# A0A287K7P8, Cysteine synthase, Hordeum vulgare

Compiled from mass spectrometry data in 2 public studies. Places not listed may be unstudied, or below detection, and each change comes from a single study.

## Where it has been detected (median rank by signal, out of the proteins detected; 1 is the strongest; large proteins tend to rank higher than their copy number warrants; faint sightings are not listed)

shoot: no. 300 of 1800 (1 study)
root: no. 650 of 1900 (1 study)
root tip: no. 940 of 3900 (1 study)

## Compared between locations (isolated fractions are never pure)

Hordeum vulgare; shoot vs root, untreated: 3x higher (n=3)